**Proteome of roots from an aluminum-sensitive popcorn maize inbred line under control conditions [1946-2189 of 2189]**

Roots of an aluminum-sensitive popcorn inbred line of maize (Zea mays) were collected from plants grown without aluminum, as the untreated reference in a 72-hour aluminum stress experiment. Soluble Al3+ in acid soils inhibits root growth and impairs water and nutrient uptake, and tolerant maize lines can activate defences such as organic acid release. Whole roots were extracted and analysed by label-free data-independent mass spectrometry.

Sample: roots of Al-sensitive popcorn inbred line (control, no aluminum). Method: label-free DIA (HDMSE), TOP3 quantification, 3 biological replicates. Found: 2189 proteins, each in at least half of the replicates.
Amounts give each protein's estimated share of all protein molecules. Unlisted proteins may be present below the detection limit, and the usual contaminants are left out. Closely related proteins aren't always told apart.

(S)-beta-macrocarpene synthase (TPS11): 69 ppm; 60S ribosomal protein L4-1 (ZEAMMB73_Zm00001d013076): 69 ppm; Oxidoreductase zinc-binding dehydrogenase family protein (ZEAMMB73_Zm00001d018418): 68 ppm; Triose phosphate isomerase5 (ZEAMMB73_Zm00001d012407): 68 ppm; Carboxypeptidase (ZEAMMB73_Zm00001d014983): 68 ppm; Myb-like domain-containing protein (ZEAMMB73_Zm00001d013777): 68 ppm; Pentatricopeptide repeat-containing protein (ZEAMMB73_Zm00001d020821): 67 ppm; Formate dehydrogenase chloroplastic/mitochondrial (ZEAMMB73_Zm00001d045965): 67 ppm; 4-coumarate--CoA ligase-like 7 (ZEAMMB73_Zm00001d033055): 67 ppm; Malate dehydrogenase (LOC100282134): 67 ppm; 60S ribosomal protein L11 (ZEAMMB73_Zm00001d052991): 67 ppm; Translocon-associated protein beta (TRAPB) family protein (ZEAMMB73_Zm00001d030690): 67 ppm; Purple acid phosphatase (LOC100285685): 66 ppm; Protein transport protein Sec61 subunit beta (ZEAMMB73_Zm00001d035610): 66 ppm; Protein RAE1 (ZEAMMB73_Zm00001d024158): 66 ppm; 40S ribosomal protein S8-1 (ZEAMMB73_Zm00001d042552): 66 ppm.
Serine/threonine-protein phosphatase (ZEAMMB73_Zm00001d032989): 66 ppm; DnaJ protein (LOC100283585): 66 ppm; AP-1 complex subunit gamma-1 (ZEAMMB73_Zm00001d036305): 66 ppm; E3 ubiquitin-protein ligase CCNB1IP1-like protein (ZEAMMB73_Zm00001d006405): 66 ppm; Transmembrane 9 superfamily member (LOC100191479): 66 ppm; Zinc finger (C3HC4-type RING finger) family protein (ZEAMMB73_Zm00001d024014): 65 ppm; NAD(P)-binding Rossmann-fold superfamily protein (LOC100383092): 65 ppm; Vesicle-associated membrane protein 711 (ZEAMMB73_Zm00001d037483): 65 ppm; Protein transport protein Sec24-like (ZEAMMB73_Zm00001d025010): 65 ppm; OSJNBa0024J22.14-like protein (ZEAMMB73_Zm00001d041657): 65 ppm; Threonine dehydratase (LOC103625947): 65 ppm; DUF6817 domain-containing protein (LOC100193035): 65 ppm; Peptidase M28 family protein (ZEAMMB73_Zm00001d043519): 64 ppm; Cell growth defect factor 2 (ZEAMMB73_Zm00001d048458): 64 ppm; Nardilysin-like (LOC103639163): 64 ppm; Soluble inorganic pyrophosphatase (ZEAMMB73_Zm00001d002889): 64 ppm.
Chaperone DNA J homolog1 (LOC100382437): 64 ppm; Fructose-bisphosphate aldolase 7 cytosolic (ZEAMMB73_Zm00001d046553): 63 ppm; ADP-ribosylation factor GTPase-activating protein AGD10 (ZEAMMB73_Zm00001d047020): 63 ppm; Benzoxazinone synthesis4 (LOC100382554): 63 ppm; Putative carboxylesterase 17 (ZEAMMB73_Zm00001d038178): 63 ppm; ATP-dependent DNA helicase (ZEAMMB73_Zm00001d021859): 63 ppm; Alpha/beta-Hydrolases superfamily protein (ZEAMMB73_Zm00001d031066): 63 ppm; Blue fluorescent1 (ZEAMMB73_Zm00001d048461): 62 ppm; Dihydrolipoamide acetyltransferase component of pyruvate dehydrogenase complex (LOC100272519): 62 ppm; Glutathione S-transferase F13 (LOC542630): 60 ppm; Pentatricopeptide repeat-containing protein mitochondrial (ZEAMMB73_Zm00001d006769): 60 ppm; Lecithin-cholesterol acyltransferase-like 1 (ZEAMMB73_Zm00001d005378): 60 ppm; Mitochondrial chaperone BCS1 (LOC100281434): 60 ppm; Putative voltage-gated potassium channel subunit beta (LOC100282429): 60 ppm; Dihydrolipoamide acetyltransferase component of pyruvate dehydrogenase complex (ZEAMMB73_Zm00001d041839): 60 ppm; Exportin-2 (ZEAMMB73_Zm00001d013417): 59 ppm.
Lysine-ketoglutarate reductase/saccharopine dehydrogenase1 (ZEAMMB73_Zm00001d052079): 59 ppm; ABC transporter B family member 9 (ZEAMMB73_Zm00001d011644): 59 ppm; 40S ribosomal protein S16 (LOC100284613): 59 ppm; Heteroglycan glucosidase 1 (ZEAMMB73_Zm00001d005453): 58 ppm; Peptidase A1 domain-containing protein (ZEAMMB73_Zm00001d038151): 58 ppm; Tyrosine aminotransferase (ZEAMMB73_Zm00001d016441): 58 ppm; Pathogenesis-related protein3 (LOC103652813): 58 ppm; GLABRA2 expression modulator (LOC100279424): 58 ppm; Serine/threonine-protein phosphatase (ZEAMMB73_Zm00001d027826): 57 ppm; Glycosyl hydrolase family 81 protein (ZEAMMB73_Zm00001d045484): 57 ppm; 3-isopropylmalate dehydratase large subunit (ZEAMMB73_Zm00001d053960): 57 ppm; Putative histone-arginine methyltransferase 1.4 (ZEAMMB73_Zm00001d022469): 57 ppm; Protein TOC75-3 chloroplastic (ZEAMMB73_Zm00001d028586): 57 ppm; Glycosyltransferase (LOC103633204): 57 ppm; Cytochrome P450 family 87 subfamily A polypeptide 6 (ZEAMMB73_Zm00001d032458): 57 ppm; ADP-ribosylation factor (LOC100192068): 56 ppm.
Phospholipase A1-IIgamma (ZEAMMB73_Zm00001d035640): 56 ppm; Dihydropyrimidinase (LOC100272767): 56 ppm; Nucleosome/chromatin assembly factor A (nfa104): 56 ppm; Phospholipase D11 (ZEAMMB73_Zm00001d022594): 56 ppm; Peroxidase (LOC103653548): 56 ppm; Peroxidase (LOC100282342): 56 ppm; Arginine biosynthesis bifunctional protein ArgJ, chloroplastic (ZEAMMB73_Zm00001d028662): 56 ppm; Glutamate carboxypeptidase 2 (LOC100280900): 56 ppm; Villin-4 (ZEAMMB73_Zm00001d006533): 55 ppm; AAA-ATPase ASD mitochondrial (LOC103639115): 55 ppm; Dynamin-2A (ZEAMMB73_Zm00001d017979): 55 ppm; 40S ribosomal protein S5 (LOC100193556): 54 ppm; NADPH HC-toxin reductase 1 (Hm1): 53 ppm; Putative ubiquitin conjugation factor E4 (ZEAMMB73_Zm00001d047306): 53 ppm; ADP-ribosylation factor B1B (LOC100192472): 52 ppm; Glutaminyl-tRNA synthetase (ZEAMMB73_Zm00001d008846): 52 ppm.
Putative vesicle-associated membrane protein family protein (ZEAMMB73_Zm00001d052756): 52 ppm; Transmembrane 9 superfamily member (ZEAMMB73_Zm00001d031986): 52 ppm; Triosephosphate isomerase cytosolic (ZEAMMB73_Zm00001d029307): 52 ppm; ATP-dependent DNA helicase (ZEAMMB73_Zm00001d031642): 52 ppm; Alpha-humulene/(-)-(E)-beta-caryophyllene synthase (ZEAMMB73_Zm00001d024208): 51 ppm; Glycosyltransferase (LOC103636673): 51 ppm; Phospho-2-dehydro-3-deoxyheptonate aldolase (ZEAMMB73_Zm00001d013618): 50 ppm; Subtilisin-like protease SBT1.4 (LOC100279360): 50 ppm; Chalcone--flavanone isomerase (CHI): 50 ppm; Alba DNA/RNA-binding protein (ZEAMMB73_Zm00001d013329): 50 ppm; RNA-binding (RRM/RBD/RNP motifs) family protein (ZEAMMB73_Zm00001d011885): 49 ppm; DEAD-box ATP-dependent RNA helicase 56 (ZEAMMB73_Zm00001d011149): 49 ppm; Beta-glucosidase 42 (ZEAMMB73_Zm00001d012159): 49 ppm; Imidazole glycerol phosphate synthase hisHF chloroplastic (ZEAMMB73_Zm00001d021292): 49 ppm; Peroxidase (LOC100273989): 49 ppm; Phospholipase D (ZEAMMB73_Zm00001d037643): 49 ppm.
Putative pentatricopeptide repeat-containing protein mitochondrial (ZEAMMB73_Zm00001d045389): 48 ppm; Polypyrimidine tract-binding protein homolog 3 (LOC100383343): 48 ppm; Heat shock protein 90-5 chloroplastic (ZEAMMB73_Zm00001d052809): 48 ppm; Alpha-N-acetylglucosaminidase (ZEAMMB73_Zm00001d047455): 48 ppm; Malic enzyme (LOC103635691): 48 ppm; Basic endochitinase B (LOC100191592): 48 ppm; DNA-damage-repair/toleration protein DRT102 (LOC100284806): 48 ppm; Histone H2B (ZEAMMB73_Zm00001d047788): 48 ppm; Phosphoenolpyruvate carboxylase 1 (PEP1): 47 ppm; Eukaryotic translation initiation factor 3 subunit D (LOC100383775): 47 ppm; Nascent polypeptide-associated complex subunit beta (LOC100284372): 46 ppm; Urease (ZEAMMB73_Zm00001d007945): 46 ppm; Guanosine nucleotide diphosphate dissociation inhibitor (LOC100283772): 45 ppm; Zea CEFD homolog1 (ZEAMMB73_Zm00001d040555): 45 ppm; Hsp70-Hsp90 organizing protein 3 (LOC100501647): 44 ppm; 40S ribosomal protein S4-3 (ZEAMMB73_Zm00001d019999): 44 ppm.
AP-1 complex subunit gamma-1 (ZEAMMB73_Zm00001d045195): 44 ppm; Copper transport protein CCH (ZEAMMB73_Zm00001d016691): 44 ppm; Pyrophosphate-energized vacuolar membrane proton pump 1 (ZEAMMB73_Zm00001d021760): 43 ppm; Glutamate--tRNA ligase cytoplasmic (ZEAMMB73_Zm00001d027612): 43 ppm; Glutamyl-tRNA synthetase, cytoplasmic (LOC100281059): 43 ppm; Phospholipid:diacylglycerol acyltransferase 1 (ZEAMMB73_Zm00001d005831): 43 ppm; Phospholipid:diacylglycerol acyltransferase 1 (ZEAMMB73_Zm00001d020647): 43 ppm; Vesicle-fusing ATPase (ZEAMMB73_Zm00001d051286): 43 ppm; AAA-type ATPase family protein (ZEAMMB73_Zm00001d048689): 43 ppm; Endochitinase B (CHIB): 43 ppm; Protein IN2-1 (IN2-1): 43 ppm; Putative 3-hydroxyisobutyrate dehydrogenase-like 1 mitochondrial (ZEAMMB73_Zm00001d043514): 43 ppm; AP-4 complex subunit epsilon (LOC103636362): 43 ppm; Putative AMP-dependent synthetase and ligase superfamily protein (ZEAMMB73_Zm00001d046915): 42 ppm; Callose synthase 7 (ZEAMMB73_Zm00001d050344): 42 ppm; Putative ARM repeat-containing protein containing family protein (ZEAMMB73_Zm00001d037214): 42 ppm.
Vacuolar H+-translocating inorganic pyrophosphatase (LOC542328): 42 ppm; Putative carboxylesterase 15 (LOC103649747): 42 ppm; Binding (ZEAMMB73_Zm00001d044845): 42 ppm; Serine carboxypeptidase-like 19 (ZEAMMB73_Zm00001d030172): 42 ppm; Expp1 protein (LOC100283623): 41 ppm; Glycosyltransferase (CGTb): 41 ppm; Protein AUXIN RESPONSE 4 (LOC103654385): 41 ppm; Oxysterol-binding protein-related protein 3B (ZEAMMB73_Zm00001d034225): 41 ppm; DIBOA-glucoside dioxygenase BX6 (BX6): 40 ppm; Hsp70-Hsp90 organizing protein 3 (ZEAMMB73_Zm00001d017401): 40 ppm; Endo-1,3;1,4-beta-D-glucanase (Q9ZT66): 40 ppm; ABC transporter G family member 34 (ZEAMMB73_Zm00001d025012): 40 ppm; 40S ribosomal protein S14 (LOC100286294): 40 ppm; Anthranilate synthase alpha subunit 2 chloroplastic (LOC606722): 40 ppm; Peroxidase (LOC100281280): 39 ppm; Lecithin-cholesterol acyltransferase-like 1 (ZEAMMB73_Zm00001d005383): 39 ppm.
14-3-3-like protein GF14 omega (LOC103649247): 39 ppm; Beta-glucosidase 42 (ZEAMMB73_Zm00001d042507): 39 ppm; Thiamine thiazole synthase 1, chloroplastic (THI1-1): 39 ppm; NADH-ubiquinone oxidoreductase chain 5 (nad5): 39 ppm; 3-isopropylmalate dehydratase large subunit (ZEAMMB73_Zm00001d053941): 39 ppm; ABC transporter C family member 10 (ZEAMMB73_Zm00001d031447): 39 ppm; Catalase isozyme 1 (CAT1): 39 ppm; Pyruvate kinase (LOC103644177): 38 ppm; Enolase (ZEAMMB73_Zm00001d036086): 38 ppm; Putative cytochrome P450 superfamily protein (ZEAMMB73_Zm00001d011419): 38 ppm; H(+)-ATPase 5 (ZEAMMB73_Zm00001d014347): 38 ppm; ATPase 8 plasma membrane-type (ZEAMMB73_Zm00001d036728): 37 ppm; Receptor-like protein kinase RK20-1 (ZEAMMB73_Zm00001d021698): 37 ppm; NADP-dependent glyceraldehyde-3-phosphate dehydrogenase (GPN1): 36 ppm; Coatomer subunit beta'-3 (ZEAMMB73_Zm00001d045379): 36 ppm; Threonine synthase 1 chloroplastic (ZEAMMB73_Zm00001d037768): 36 ppm.
Anthranilate N-benzoyltransferase protein 1 (ZEAMMB73_Zm00001d050455): 36 ppm; Eukaryotic translation initiation factor 5A (LOC100192991): 35 ppm; Glycosyl hydrolase family protein (LOC100279291): 35 ppm; Triosephosphate isomerase cytosolic (ZEAMMB73_Zm00001d030216): 35 ppm; DnaJ protein ERDJ2A (LOC100384319): 35 ppm; Haloacid dehalogenase-like hydrolase domain-containing protein Sgpp (ZEAMMB73_Zm00001d045565): 34 ppm; Cytochrome c1 1 heme protein mitochondrial (ZEAMMB73_Zm00001d031967): 34 ppm; AAA-ATPase (LOC103632797): 34 ppm; AAA-ATPase ASD mitochondrial (LOC103648227): 34 ppm; Aldehyde dehydrogenase family 7 member B4 (LOC103646581): 33 ppm; Aspartic proteinase A1 (ZEAMMB73_Zm00001d038045): 33 ppm; CLP protease regulatory subunit CLPX3 mitochondrial (ZEAMMB73_Zm00001d050822): 33 ppm; Spermidine hydroxycinnamoyl transferase (LOC100279982): 33 ppm; 2-oxoglutarate (2OG) and Fe(II)-dependent oxygenase superfamily protein (ZEAMMB73_Zm00001d042192): 32 ppm; L-ornithine N5-acetyltransferase NATA1 (LOC100193115): 31 ppm; Ent-cassadiene C2-hydroxylase (LOC100274356): 31 ppm.
Transducin family protein / WD-40 repeat family protein (ZEAMMB73_Zm00001d020227): 31 ppm; Protein disulfide isomerase (PDIL2-3): 31 ppm; Phenylalanine ammonia-lyase (PAL): 30 ppm; AAA-ATPase ASD mitochondrial (LOC100281734): 30 ppm; Pyrophosphate-energized vacuolar membrane proton pump 1 (LOC101027208): 30 ppm; GroES-like zinc-binding alcohol dehydrogenase family protein (LOC100274499): 30 ppm; DEAD-box ATP-dependent RNA helicase 14 (ZEAMMB73_Zm00001d039673): 29 ppm; Golgin candidate 6 (ZEAMMB73_Zm00001d041693): 29 ppm; Translocase of chloroplast 159 chloroplastic (ZEAMMB73_Zm00001d010852): 29 ppm; 26S protease regulatory subunit 6A homolog A (ZEAMMB73_Zm00001d037481): 29 ppm; Isocitrate dehydrogenase (ZEAMMB73_Zm00001d046262): 28 ppm; Ribosomal protein L15 (ZEAMMB73_Zm00001d052931): 28 ppm; Vacuolar protein sorting-associated protein 35B (LOC100279276): 27 ppm; Cell division control protein 48 homolog D (LOC103653431): 27 ppm; ATP/GTP binding protein (ZEAMMB73_Zm00001d003220): 27 ppm; Acetylornithine deacetylase (ZEAMMB73_Zm00001d017676): 27 ppm.
Proteasome activating protein 200 (ZEAMMB73_Zm00001d037401): 27 ppm; Small ribosomal subunit protein eS4 (RPS4): 27 ppm; 60S ribosomal protein L12 (ZEAMMB73_Zm00001d026224): 25 ppm; BR-signaling kinase 3 (ZEAMMB73_Zm00001d026653): 25 ppm; Putative uridine nucleosidase 2 (LOC100284073): 25 ppm; Chaperone protein dnaJ 3 (LOC100216704): 24 ppm; Putative uridine nucleosidase 2 (ZEAMMB73_Zm00001d040238): 24 ppm; ATP-dependent 6-phosphofructokinase 4 chloroplastic (ZEAMMB73_Zm00001d039499): 24 ppm; Ubiquitin carboxyl-terminal hydrolase 13 (ZEAMMB73_Zm00001d023640): 24 ppm; Glycosyltransferase (LOC103649679): 24 ppm; Ubiquitin carboxyl-terminal hydrolase (ZEAMMB73_Zm00001d007904): 24 ppm; DEAD-box ATP-dependent RNA helicase 7 (ZEAMMB73_Zm00001d035797): 23 ppm; Alcohol dehydrogenase 2 (ADH2): 23 ppm; Peroxidase (LOC100280077): 23 ppm; ABC transporter G family member 40 (ZEAMMB73_Zm00001d011319): 23 ppm; L-Aspartase-like family protein (ZEAMMB73_Zm00001d017520): 23 ppm.
Kaurene synthase4 (LOC100279558): 22 ppm; Glycosyltransferase (LOC100282611): 22 ppm; Phosphate import ATP-binding protein pstB 1 (ZEAMMB73_Zm00001d014611): 22 ppm; 40S ribosomal protein S14 (ZEAMMB73_Zm00001d014462): 22 ppm; Putative carboxylesterase 15 (LOC100281689): 21 ppm; 23-bisphosphoglycerate-independent phosphoglycerate mutase 1 (LOC103634611): 21 ppm; Glycine-rich RNA-binding, abscisic acid-inducible protein (RAB15): 21 ppm; Alba DNA/RNA-binding protein (LOC100275297): 20 ppm; Aconitate hydratase 3 mitochondrial (ZEAMMB73_Zm00001d020428): 20 ppm; Putative mitochondrial processing peptidase alpha subunit family protein (ZEAMMB73_Zm00001d011796): 20 ppm; Uncharacterized protein (ZEAMMB73_Zm00001d002325): 20 ppm; Vacuolar proton pump3 (ZEAMMB73_Zm00001d053765): 20 ppm; Protein HYPER-SENSITIVITY-RELATED 4 (ZEAMMB73_Zm00001d009732): 20 ppm; Uncharacterized protein (ZEAMMB73_Zm00001d050883): 19 ppm; Putative aldo-keto reductase 4 (LOC100273138): 19 ppm; Vacuolar sorting protein 39 (ZEAMMB73_Zm00001d033776): 18 ppm.
Pectin lyase-like superfamily protein (ZEAMMB73_Zm00001d018548): 18 ppm; GDSL esterase/lipase (ZEAMMB73_Zm00001d037609): 18 ppm; 40S ribosomal protein S6-1 (ZEAMMB73_Zm00001d022310): 18 ppm; Transducin/WD40 repeat-like superfamily protein (ZEAMMB73_Zm00001d023520): 17 ppm; Membrane steroid-binding protein 1 (LOC103627472): 17 ppm; Alpha-galactosidase (ZEAMMB73_Zm00001d041861): 16 ppm; Bundle sheath strands specific1 (LOC100285704): 15 ppm; Ras-related protein RABA6a (ZEAMMB73_Zm00001d031562): 15 ppm; Succinate-semialdehyde dehydrogenase mitochondrial (ZEAMMB73_Zm00001d015406): 15 ppm; Cytochrome P450 84A1 (LOC100273589): 15 ppm; ATPase 4 plasma membrane-type (ZEAMMB73_Zm00001d021000): 15 ppm; Prolyl oligopeptidase family protein (ZEAMMB73_Zm00001d036334): 15 ppm; Pyrophosphate-energized vacuolar membrane proton pump 1 (ZEAMMB73_Zm00001d041315): 12 ppm; Heat shock 70 kDa protein 17 (ZEAMMB73_Zm00001d017809): 11 ppm; NADP-dependent alkenal double bond reductase P2 (LOC100278320): 10 ppm; Sodium/hydrogen exchanger 2 (ZEAMMB73_Zm00001d021844): 9.6 ppm.
40S ribosomal protein S3-1 (ZEAMMB73_Zm00001d049500): 8.8 ppm; Pyruvate dehydrogenase E1 component subunit alpha (LOC100272256): 7.5 ppm; RAN GTPase-activating protein 2 (ZEAMMB73_Zm00001d034691): 5.5 ppm; Pyrophosphate-energized vacuolar membrane proton pump 1 (LOC103635138): 5.4 ppm.